**Dienelactone hydrolase family protein (PP_4178), Pseudomonas putida [Q88FC0]**

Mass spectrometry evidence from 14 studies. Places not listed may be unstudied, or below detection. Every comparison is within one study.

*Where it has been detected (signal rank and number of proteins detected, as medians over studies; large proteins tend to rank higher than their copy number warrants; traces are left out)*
cultured cells  no. 350 of 2000 (14 studies, middle half 300 to 380)

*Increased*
CRISPRi of PP_0812, PP_0815 vs control strain [Pseudomonas putida KT2440 isoprenol-producing CRISPRi strains]: 1.7× (n=3)
CRISPRi of PP_0813, PP_0814, PP_1769 vs control strain [Pseudomonas putida KT2440 isoprenol-producing CRISPRi strains]: 1.7× (n=3)
CRISPRi PP_0368+PP_0437 vs control strain [Pseudomonas putida KT2440 CRISPRi strains engineered for isoprenol production]: 1.5× (n=3)
CRISPRi PP_0368+PP_0751+PP_0812 vs control strain [Pseudomonas putida KT2440 CRISPRi strains engineered for isoprenol production]: 1.5× (n=3)
CRISPRi PP_0368+PP_0812+PP_0814 vs control strain [Pseudomonas putida KT2440 CRISPRi strains engineered for isoprenol production]: 1.5× (n=3)
CRISPRi PP_0812+PP_0813+PP_4189 vs control strain [Pseudomonas putida KT2440 CRISPRi strains engineered for isoprenol production]: 1.5× (n=3)

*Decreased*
gacA deletion vs parent strain [engineered Pseudomonas putida KT2440 strain 2162 cells]: 1.8× (n=4)
48 h vs 8 h in deepwell plates [Pseudomonas putida KT2440 engineered strain 2595]: 1.6× (n=3)
30 mM NaF vs no NaF in PP_3125 deletion [Pseudomonas putida KT2440 cells in early exponential growth]: 1.5× (n=3)
50 uM PQQ vs DMSO, start-phase culture [Pseudomonas putida KT2440 cells]: 1.5× (n=4)
acetate-evolved clone vs parental strain, both grown in 100 mM acetate [genome-reduced Pseudomonas putida KT2440 SEM1.4 cells grown on acetate minimal medium]: 1.5× (n=4)